# Proteome of wild-type mouse embryo heads [1-388 of 7382]

Whole heads were taken from wild-type mouse embryos and their proteins were measured. They served as controls for embryos lacking Dscc1, a component of an alternative replication factor C complex that helps establish sister chromatid cohesion during DNA replication.

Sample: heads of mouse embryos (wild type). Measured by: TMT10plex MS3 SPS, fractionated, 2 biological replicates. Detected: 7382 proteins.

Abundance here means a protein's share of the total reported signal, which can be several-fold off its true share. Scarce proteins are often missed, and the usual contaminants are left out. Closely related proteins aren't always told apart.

Alpha-fetoprotein (Afp): 0.68%; Cytoplasmic dynein 1 heavy chain 1 (Dync1h1): 0.49%; Heat shock cognate 71 kDa protein (Hspa8): 0.29%; Apolipoprotein B-100 (Apob): 0.28%; Filamin-A (Flna): 0.27%; Spectrin alpha chain, non-erythrocytic 1 (Sptan1): 0.27%; Elongation factor 1-alpha 1 (Eef1a1): 0.27%; Elongation factor 2 (Eef2): 0.26%; Microtubule-associated protein 1B (Map1b): 0.25%; Glyceraldehyde-3-phosphate dehydrogenase (Gapdh): 0.24%; Hemoglobin subunit zeta (Hbz): 0.23%; Clathrin heavy chain 1 (Cltc): 0.23%; Myosin-10 (Myh10): 0.22%; 60 kDa heat shock protein, mitochondrial (Hspd1): 0.22%; Microtubule-actin cross-linking factor 1, isoforms 1/2/3/4 (Macf1): 0.21%; Myosin-9 (Myh9): 0.21%; Transitional endoplasmic reticulum ATPase (Vcp): 0.2%; Heterogeneous nuclear ribonucleoprotein U (Hnrnpu): 0.2%; Fatty acid synthase (Fasn): 0.2%; Nesprin-2 (Syne2): 0.19%; Serotransferrin (Tf): 0.19%; Pyruvate kinase PKM (Pkm): 0.19%; Plectin (Plec): 0.18%; Vimentin (Vim): 0.17%; Nuclear autoantigenic sperm protein (Nasp): 0.17%; Endoplasmin (Hsp90b1): 0.16%; Protein disulfide-isomerase (P4hb): 0.16%; Nucleolin (Ncl): 0.16%; Ubiquitin-like modifier-activating enzyme 1 (Uba1): 0.16%; Endoplasmic reticulum chaperone BiP (Hspa5): 0.16%.
U5 small nuclear ribonucleoprotein 200 kDa helicase (Snrnp200): 0.16%; Transcription intermediary factor 1-beta (Trim28): 0.16%; Spectrin beta chain, non-erythrocytic 1 (Sptbn1): 0.15%; Pre-mRNA-processing-splicing factor 8 (Prpf8): 0.15%; Heterogeneous nuclear ribonucleoprotein K (Hnrnpk): 0.15%; Filamin-B (Flnb): 0.15%; Calreticulin (Calr): 0.15%; Lamin-B1 (Lmnb1): 0.15%; Stalled ribosome sensor GCN1 (Gcn1): 0.15%; Albumin (Alb): 0.14%; ATP synthase F(1) complex catalytic subunit beta, mitochondrial (Atp5f1b): 0.14%; Protein disulfide-isomerase A3 (Pdia3): 0.14%; Alpha-enolase (Eno1): 0.14%; Hemoglobin subunit epsilon-Y2 (Hbb-y): 0.14%; Stress-induced-phosphoprotein 1 (Stip1): 0.14%; Serpin H1 (Serpinh1): 0.14%; Heat shock protein HSP 90-beta (Hsp90ab1): 0.14%; Ubiquitin-ribosomal protein eS31 fusion protein (Rps27a): 0.14%; Actin, cytoplasmic 1 (Actb): 0.13%; Talin-1 (Tln1): 0.13%; Microtubule-associated protein 2 (Map2): 0.13%; 14-3-3 protein epsilon (Ywhae): 0.13%; Heat shock 70 kDa protein 4 (Hspa4): 0.13%; Brain acid soluble protein 1 (Basp1): 0.13%; E3 SUMO-protein ligase RanBP2 (Ranbp2): 0.13%; Chromodomain-helicase-DNA-binding protein 4 (Chd4): 0.13%; Nucleoprotein TPR (Tpr): 0.13%; Importin-5 (Ipo5): 0.12%; T-complex protein 1 subunit beta (Cct2): 0.12%; Phosphoglycerate kinase 1 (Pgk1): 0.12%.
E3 ubiquitin-protein ligase HUWE1 (Huwe1): 0.12%; ATP synthase F(1) complex subunit alpha, mitochondrial (Atp5f1a): 0.12%; T-complex protein 1 subunit epsilon (Cct5): 0.12%; Cytoskeleton-associated protein 5 (Ckap5): 0.12%; Bifunctional glutamate/proline--tRNA ligase (Eprs1): 0.12%; Eukaryotic translation initiation factor 3 subunit A (Eif3a): 0.12%; T-complex protein 1 subunit delta (Cct4): 0.12%; T-complex protein 1 subunit zeta (Cct6a): 0.12%; Heat shock protein HSP 90-alpha (Hsp90aa1): 0.12%; Importin subunit beta-1 (Kpnb1): 0.12%; T-complex protein 1 subunit eta (Cct7): 0.12%; Cofilin-1 (Cfl1): 0.12%; Hemoglobin subunit alpha (Hba): 0.12%; T-complex protein 1 subunit gamma (Cct3): 0.11%; ATP-citrate synthase (Acly): 0.11%; Collagen alpha-1(XII) chain (Col12a1): 0.11%; Heterogeneous nuclear ribonucleoprotein M (Hnrnpm): 0.11%; Structural maintenance of chromosomes protein 2 (Smc2): 0.11%; Heterogeneous nuclear ribonucleoprotein Q (Syncrip): 0.11%; Fibronectin (Fn1): 0.11%; Nuclear mitotic apparatus protein 1 (Numa1): 0.11%; Heat shock protein 105 kDa (Hsph1): 0.11%; Annexin A6 (Anxa6): 0.11%; L-lactate dehydrogenase A chain (Ldha): 0.11%; Small ribosomal subunit protein eS7 (Rps7): 0.11%; Elongation factor 1-gamma (Eef1g): 0.1%; A-kinase anchor protein 12 (Akap12): 0.1%; Ribosome-binding protein 1 (Rrbp1): 0.1%; Large ribosomal subunit protein uL30 (Rpl7): 0.1%; T-complex protein 1 subunit alpha (Tcp1): 0.1%.
Microtubule-associated protein 4 (Map4): 0.1%; Splicing factor 3B subunit 1 (Sf3b1): 0.1%; Coatomer subunit alpha (Copa): 0.1%; Cullin-associated NEDD8-dissociated protein 1 (Cand1): 0.1%; Multifunctional protein CAD (Cad): 0.1%; Exportin-1 (Xpo1): 0.099%; Peptidyl-prolyl cis-trans isomerase FKBP4 (Fkbp4): 0.099%; Transketolase (Tkt): 0.099%; T-complex protein 1 subunit theta (Cct8): 0.099%; Nestin (Nes): 0.099%; Creatine kinase B-type (Ckb): 0.099%; Heterogeneous nuclear ribonucleoprotein L (Hnrnpl): 0.099%; Large ribosomal subunit protein uL3 (Rpl3): 0.098%; Leucine-rich PPR motif-containing protein, mitochondrial (Lrpprc): 0.097%; Peptidyl-prolyl cis-trans isomerase A (Ppia): 0.096%; 14-3-3 protein zeta/delta (Ywhaz): 0.096%; Eukaryotic translation initiation factor 4 gamma 1 (Eif4g1): 0.094%; Fibrillin-2 (Fbn2): 0.094%; Matrin-3 (Matr3): 0.094%; Myb-binding protein 1A (Mybbp1a): 0.094%; Lupus La protein homolog (Ssb): 0.094%; Prolow-density lipoprotein receptor-related protein 1 (Lrp1): 0.094%; Dihydropyrimidinase-related protein 2 (Dpysl2): 0.092%; Galectin-1 (Lgals1): 0.092%; Stress-70 protein, mitochondrial (Hspa9): 0.092%; Cation-independent mannose-6-phosphate receptor (Igf2r): 0.092%; Small ribosomal subunit protein uS5 (Rps2): 0.091%; Kinectin (Ktn1): 0.091%; Vinculin (Vcl): 0.09%; Proliferation marker protein Ki-67 (Mki67): 0.09%.
Structural maintenance of chromosomes flexible hinge domain-containing protein 1 (Smchd1): 0.09%; Eukaryotic translation initiation factor 5B (Eif5b): 0.09%; Malate dehydrogenase, mitochondrial (Mdh2): 0.089%; ATP-dependent RNA helicase A (Dhx9): 0.088%; Structural maintenance of chromosomes protein 1A (Smc1a): 0.088%; CCR4-NOT transcription complex subunit 1 (Cnot1): 0.088%; Large ribosomal subunit protein uL4 (Rpl4): 0.088%; Exportin-2 (Cse1l): 0.087%; Prolyl endopeptidase (Prep): 0.087%; Rab GDP dissociation inhibitor beta (Gdi2): 0.087%; Isocitrate dehydrogenase [NADP] cytoplasmic (Idh1): 0.087%; Myristoylated alanine-rich C-kinase substrate (Marcks): 0.086%; E3 ubiquitin-protein ligase UBR4 (Ubr4): 0.086%; Neutral alpha-glucosidase AB (Ganab): 0.086%; Structural maintenance of chromosomes protein 3 (Smc3): 0.085%; Arginine--tRNA ligase, cytoplasmic (Rars1): 0.084%; 26S proteasome non-ATPase regulatory subunit 2 (Psmd2): 0.084%; Far upstream element-binding protein 2 (Khsrp): 0.084%; Ras GTPase-activating-like protein IQGAP1 (Iqgap1): 0.083%; Talin-2 (Tln2): 0.082%; 26S proteasome regulatory subunit 6A (Psmc3): 0.081%; TAR DNA-binding protein 43 (Tardbp): 0.08%; DNA (cytosine-5)-methyltransferase 1 (Dnmt1): 0.08%; Splicing factor, proline- and glutamine-rich (Sfpq): 0.08%; Vigilin (Hdlbp): 0.08%; Coatomer subunit beta (Copb1): 0.08%; Nucleolar RNA helicase 2 (Ddx21): 0.08%; C-1-tetrahydrofolate synthase, cytoplasmic (Mthfd1): 0.079%; Hypoxia up-regulated protein 1 (Hyou1): 0.079%; PC4 and SFRS1-interacting protein (Psip1): 0.079%.
Neural cell adhesion molecule 1 (Ncam1): 0.079%; Rab GDP dissociation inhibitor alpha (Gdi1): 0.079%; Peroxiredoxin-2 (Prdx2): 0.079%; Drebrin (Dbn1): 0.078%; Proliferation-associated protein 2G4 (Pa2g4): 0.078%; Profilin-1 (Pfn1): 0.078%; Triosephosphate isomerase (Tpi1): 0.078%; Actin, alpha cardiac muscle 1 (Actc1): 0.078%; Neurofilament medium polypeptide (Nefm): 0.078%; Alanine--tRNA ligase, cytoplasmic (Aars1): 0.077%; Dynactin subunit 1 (Dctn1): 0.077%; MICOS complex subunit Mic60 (Immt): 0.077%; 26S proteasome regulatory subunit 7 (Psmc2): 0.077%; Large ribosomal subunit protein uL22 (Rpl17): 0.077%; E3 ubiquitin-protein ligase NEDD4 (Nedd4): 0.077%; Proteasome adapter and scaffold protein ECM29 (Ecpas): 0.076%; Polyadenylate-binding protein 1 (Pabpc1): 0.076%; Tubulin beta-5 chain (Tubb5): 0.076%; Myosin-3 (Myh3): 0.075%; Peroxiredoxin-1 (Prdx1): 0.075%; Isocitrate dehydrogenase [NADP], mitochondrial (Idh2): 0.075%; Large ribosomal subunit protein eL8 (Rpl7a): 0.075%; Staphylococcal nuclease domain-containing protein 1 (Snd1): 0.074%; Heterogeneous nuclear ribonucleoproteins C1/C2 (Hnrnpc): 0.074%; Hemoglobin subunit beta-1 (Hbb-b1): 0.074%; Histone H4 (H4c1): 0.074%; Probable ATP-dependent RNA helicase DDX5 (Ddx5): 0.073%; Ubiquitin carboxyl-terminal hydrolase 9X (Usp9x): 0.073%; Fascin (Fscn1): 0.073%; Unconventional myosin-Va (Myo5a): 0.073%.
Sister chromatid cohesion protein PDS5 homolog B (Pds5b): 0.072%; Heterogeneous nuclear ribonucleoprotein D0 (Hnrnpd): 0.072%; Splicing factor 3B subunit 3 (Sf3b3): 0.072%; 26S proteasome non-ATPase regulatory subunit 1 (Psmd1): 0.072%; Filamin-C (Flnc): 0.072%; DNA replication licensing factor MCM2 (Mcm2): 0.072%; Calmodulin-2 (Calm2): 0.072%; Septin-7 (Septin7): 0.071%; High mobility group protein B1 (Hmgb1): 0.071%; Valine--tRNA ligase (Vars1): 0.071%; Exportin-5 (Xpo5): 0.07%; Protein disulfide-isomerase A4 (Pdia4): 0.07%; Insulin-like growth factor 2 mRNA-binding protein 1 (Igf2bp1): 0.07%; Small ribosomal subunit protein uS3 (Rps3): 0.07%; UDP-glucose:glycoprotein glucosyltransferase 1 (Uggt1): 0.07%; Kinesin-1 heavy chain (Kif5b): 0.07%; Calnexin (Canx): 0.07%; Reticulon-4 (Rtn4): 0.069%; Dihydropyrimidinase-related protein 3 (Dpysl3): 0.069%; GMP synthase [glutamine-hydrolyzing] (Gmps): 0.069%; Puromycin-sensitive aminopeptidase (Npepps): 0.069%; Heterogeneous nuclear ribonucleoprotein F (Hnrnpf): 0.069%; Ubiquitin carboxyl-terminal hydrolase 47 (Usp47): 0.069%; Nucleophosmin (Npm1): 0.068%; Heterogeneous nuclear ribonucleoproteins A2/B1 (Hnrnpa2b1): 0.068%; Hemoglobin subunit beta-H1 (Hbb-bh1): 0.068%; Ribonucleoside-diphosphate reductase large subunit (Rrm1): 0.068%; TP53-binding protein 1 (Tp53bp1): 0.067%; Proliferating cell nuclear antigen (Pcna): 0.067%; SERPINE1 mRNA-binding protein 1 (Serbp1): 0.067%.
Condensin complex subunit 1 (Ncapd2): 0.067%; Ubiquitin carboxyl-terminal hydrolase 7 (Usp7): 0.066%; Unconventional myosin-Ib (Myo1b): 0.066%; Large ribosomal subunit protein uL10 (Rplp0): 0.066%; Nuclear migration protein nudC (Nudc): 0.066%; Tyrosine-protein kinase BAZ1B (Baz1b): 0.066%; Non-selective voltage-gated ion channel VDAC1 (Vdac1): 0.066%; Probable ATP-dependent RNA helicase DDX17 (Ddx17): 0.065%; DNA replication licensing factor MCM6 (Mcm6): 0.065%; Alpha-actinin-4 (Actn4): 0.065%; Trifunctional purine biosynthetic protein adenosine-3 (Gart): 0.065%; High mobility group nucleosome-binding domain-containing protein 5 (Hmgn5): 0.065%; Small ribosomal subunit protein RACK1 (Rack1): 0.065%; General transcription factor II-I (Gtf2i): 0.065%; Protein transport protein Sec31A (Sec31a): 0.065%; 14-3-3 protein theta (Ywhaq): 0.065%; Fibrillin-1 (Fbn1): 0.064%; Small ribosomal subunit protein eS1 (Rps3a): 0.064%; Heterogeneous nuclear ribonucleoprotein A/B (Hnrnpab): 0.064%; RNA-binding protein FUS (Fus): 0.064%; SUMO-activating enzyme subunit 2 (Uba2): 0.064%; Band 4.1-like protein 2 (Epb41l2): 0.064%; Glyoxalase domain-containing protein 4 (Glod4): 0.064%; A-kinase anchor protein 9 (Akap9): 0.064%; Heterogeneous nuclear ribonucleoprotein H (Hnrnph1): 0.063%; ATP-dependent RNA helicase DDX1 (Ddx1): 0.063%; Aconitate hydratase, mitochondrial (Aco2): 0.063%; Splicing factor 3A subunit 1 (Sf3a1): 0.063%; Small ribosomal subunit protein eS4 (Rps4x): 0.063%; Acetyl-CoA carboxylase 1 (Acaca): 0.063%.
Adenosylhomocysteinase (Ahcy): 0.063%; Afadin (Afdn): 0.062%; DNA-directed RNA polymerase II subunit RPB1 (Polr2a): 0.062%; Neuromodulin (Gap43): 0.062%; Protein PRRC2C (Prrc2c): 0.062%; Interleukin enhancer-binding factor 3 (Ilf3): 0.061%; Annexin A2 (Anxa2): 0.061%; Interleukin enhancer-binding factor 2 (Ilf2): 0.061%; Eukaryotic initiation factor 4A-I (Eif4a1): 0.061%; DNA damage-binding protein 1 (Ddb1): 0.061%; DNA replication licensing factor MCM4 (Mcm4): 0.061%; Peptidyl-prolyl cis-trans isomerase D (Ppid): 0.061%; Leucine--tRNA ligase, cytoplasmic (Lars1): 0.06%; Eukaryotic translation initiation factor 3 subunit B (Eif3b): 0.06%; Prelamin-A/C (Lmna): 0.06%; eIF5-mimic protein 2 (Bzw1): 0.06%; Tripeptidyl-peptidase 2 (Tpp2): 0.06%; Ubiquitin carboxyl-terminal hydrolase 5 (Usp5): 0.06%; ATP-dependent RNA helicase DHX15 (Dhx15): 0.06%; Nucleosome assembly protein 1-like 1 (Nap1l1): 0.059%; Inorganic pyrophosphatase (Ppa1): 0.059%; NAD(P) transhydrogenase, mitochondrial (Nnt): 0.059%; Septin-9 (Septin9): 0.059%; Destrin (Dstn): 0.059%; RNA-splicing ligase RtcB homolog (Rtcb): 0.059%; Elongator complex protein 1 (Elp1): 0.059%; Obg-like ATPase 1 (Ola1): 0.058%; GTP-binding nuclear protein Ran (Ran): 0.058%; Bifunctional phosphoribosylaminoimidazole carboxylase/phosphoribosylaminoimidazole succinocarboxamide synthetase (Paics): 0.058%; Coatomer subunit beta' (Copb2): 0.058%.
L-lactate dehydrogenase B chain (Ldhb): 0.058%; Neurofilament light polypeptide (Nefl): 0.058%; Small ribosomal subunit protein eS17 (Rps17): 0.058%; Importin-9 (Ipo9): 0.058%; Dual E2 ubiquitin-conjugating enzyme/E3 ubiquitin-protein ligase BIRC6 (Birc6): 0.058%; DNA replication licensing factor MCM7 (Mcm7): 0.058%; Isoleucine--tRNA ligase, cytoplasmic (Iars1): 0.057%; DNA replication licensing factor MCM5 (Mcm5): 0.057%; Coatomer subunit delta (Arcn1): 0.057%; Tyrosine--tRNA ligase, cytoplasmic (Yars1): 0.057%; Cell cycle and apoptosis regulator protein 2 (Ccar2): 0.057%; Dihydropyrimidinase-related protein 1 (Crmp1): 0.057%; Dolichyl-diphosphooligosaccharide--protein glycosyltransferase subunit 1 (Rpn1): 0.057%; Exosome RNA helicase MTR4 (Mtrex): 0.057%; 116 kDa U5 small nuclear ribonucleoprotein component (Eftud2): 0.057%; Treacle protein (Tcof1): 0.056%; Catenin delta-1 (Ctnnd1): 0.056%; Threonine--tRNA ligase 1, cytoplasmic (Tars1): 0.056%; Transportin-1 (Tnpo1): 0.056%; Serine/arginine repetitive matrix protein 2 (Srrm2): 0.056%; Structural maintenance of chromosomes protein 4 (Smc4): 0.056%; Ran GTPase-activating protein 1 (Rangap1): 0.056%; General vesicular transport factor p115 (Uso1): 0.056%; Transformation/transcription domain-associated protein (Trrap): 0.056%; DNA ligase 1 (Lig1): 0.056%; Dynamin-1-like protein (Dnm1l): 0.056%; Dystonin (Dst): 0.056%; Non-POU domain-containing octamer-binding protein (Nono): 0.056%; SUMO-activating enzyme subunit 1 (Sae1): 0.056%; Aspartate aminotransferase, mitochondrial (Got2): 0.055%.
Dihydropyrimidinase-related protein 5 (Dpysl5): 0.055%; Host cell factor 1 (Hcfc1): 0.055%; DNA mismatch repair protein Msh6 (Msh6): 0.055%; 26S proteasome regulatory subunit 8 (Psmc5): 0.055%; CLIP-associating protein 1 (Clasp1): 0.055%; D-3-phosphoglycerate dehydrogenase (Phgdh): 0.055%; Trifunctional enzyme subunit alpha, mitochondrial (Hadha): 0.055%; Apolipoprotein A-IV (Apoa4): 0.055%; Protein RCC2 (Rcc2): 0.055%; Coatomer subunit gamma-1 (Copg1): 0.055%; Transaldolase (Taldo1): 0.055%; Catenin alpha-1 (Ctnna1): 0.055%; Heterogeneous nuclear ribonucleoprotein U-like protein 2 (Hnrnpul2): 0.054%; Probable ATP-dependent RNA helicase DDX46 (Ddx46): 0.054%; Symplekin (Sympk): 0.054%; Far upstream element-binding protein 1 (Fubp1): 0.054%; Protein O-GlcNAcase (Oga): 0.054%; Dedicator of cytokinesis protein 1 (Dock1): 0.054%; Serine/threonine-protein phosphatase 2A 65 kDa regulatory subunit A alpha isoform (Ppp2r1a): 0.054%; Versican core protein (Vcan): 0.054%; Aspartyl/asparaginyl beta-hydroxylase (Asph): 0.054%; Plexin-B2 (Plxnb2): 0.054%; RNA cytosine C(5)-methyltransferase NSUN2 (Nsun2): 0.053%; Dedicator of cytokinesis protein 7 (Dock7): 0.053%; 14-3-3 protein eta (Ywhah): 0.053%; Transport and Golgi organization protein 1 homolog (Mia3): 0.053%; Large ribosomal subunit protein uL6 (Rpl9): 0.053%; 2-oxoglutarate dehydrogenase complex component E1 (Ogdh): 0.053%; ATP-dependent RNA helicase DHX29 (Dhx29): 0.053%; Triple functional domain protein (Trio): 0.053%.
Regulator of nonsense transcripts 1 (Upf1): 0.053%; Zinc finger protein 638 (Znf638): 0.052%; Nuclear pore complex protein Nup98-Nup96 (Nup98): 0.052%; DnaJ homolog subfamily A member 1 (Dnaja1): 0.052%; Fumarate hydratase, mitochondrial (Fh): 0.052%; Elongation factor Tu, mitochondrial (Tufm): 0.052%; Alpha-internexin (Ina): 0.052%; Eukaryotic translation initiation factor 4 gamma 2 (Eif4g2): 0.052%; Large ribosomal subunit protein eL20 (Rpl18a): 0.052%; DNA topoisomerase 1 (Top1): 0.052%; Insulin-like growth factor 2 mRNA-binding protein 3 (Igf2bp3): 0.052%; Citrate synthase, mitochondrial (Cs): 0.052%; Large ribosomal subunit protein uL23 (Rpl23a): 0.052%; WD repeat-containing protein 1 (Wdr1): 0.052%; Tight junction protein 1 (Tjp1): 0.052%; Calponin-3 (Cnn3): 0.052%; Programmed cell death 6-interacting protein (Pdcd6ip): 0.051%; Lysine--tRNA ligase (Kars1): 0.051%; 26S proteasome regulatory subunit 6B (Psmc4): 0.051%; Small ribosomal subunit protein uS2 (Rpsa): 0.051%; E3 ubiquitin-protein ligase TRIP12 (Trip12): 0.051%; Eukaryotic translation initiation factor 3 subunit C (Eif3c): 0.051%; Small ribosomal subunit protein uS4 (Rps9): 0.051%; Presequence protease, mitochondrial (Pitrm1): 0.051%; Unconventional myosin-XVIIIa (Myo18a): 0.051%; General transcription factor 3C polypeptide 1 (Gtf3c1): 0.051%; Microtubule-associated protein 1A (Map1a): 0.051%; AT-rich interactive domain-containing protein 1A (Arid1a): 0.051%; DNA replication licensing factor MCM3 (Mcm3): 0.051%; Nardilysin (Nrdc): 0.05%.
Radixin (Rdx): 0.05%; 26S proteasome non-ATPase regulatory subunit 12 (Psmd12): 0.05%; Eukaryotic translation initiation factor 4 gamma 3 (Eif4g3): 0.05%; RuvB-like 1 (Ruvbl1): 0.05%; SWI/SNF complex subunit SMARCC1 (Smarcc1): 0.05%; Fructose-bisphosphate aldolase A (Aldoa): 0.05%; Chromosome-associated kinesin KIF4 (Kif4): 0.05%; Vacuolar protein sorting-associated protein 35 (Vps35): 0.05%; Signal recognition particle subunit SRP54 (Srp54): 0.05%; DNA mismatch repair protein Msh2 (Msh2): 0.05%; Ubiquitin-like modifier-activating enzyme 6 (Uba6): 0.05%; Small ribosomal subunit protein eS10 (Rps10): 0.05%; 26S proteasome non-ATPase regulatory subunit 11 (Psmd11): 0.05%; Moesin (Msn): 0.05%; Aldehyde dehydrogenase, mitochondrial (Aldh2): 0.049%; Protein arginine N-methyltransferase 1 (Prmt1): 0.049%; Sarcoplasmic/endoplasmic reticulum calcium ATPase 2 (Atp2a2): 0.049%; Cullin-3 (Cul3): 0.049%; Cullin-5 (Cul5): 0.049%; Prothymosin alpha (Ptma): 0.049%; N-alpha-acetyltransferase 15, NatA auxiliary subunit (Naa15): 0.049%; Tenascin (Tnc): 0.049%; Centrosomal protein of 170 kDa (Cep170): 0.049%; Sister chromatid cohesion protein PDS5 homolog A (Pds5a): 0.049%; Cold shock domain-containing protein E1 (Csde1): 0.049%; DNA-directed RNA polymerase II subunit RPB2 (Polr2b): 0.048%; 26S proteasome regulatory subunit 4 (Psmc1): 0.048%; Ubiquitin carboxyl-terminal hydrolase 14 (Usp14): 0.048%.

Alongside cytoskeletal, chaperone and translation proteins, neuronal microtubule proteins such as MAP1B and MAP2 rank high, as expected for developing brain tissue. Alpha-fetoprotein, apolipoprotein B-100, transferrin, albumin and the embryonic hemoglobins zeta and epsilon-Y2 are also abundant; these come from fetal blood and serum perfusing the tissue rather than from head cells themselves. Values are each protein's share of the total signal, not absolute amounts.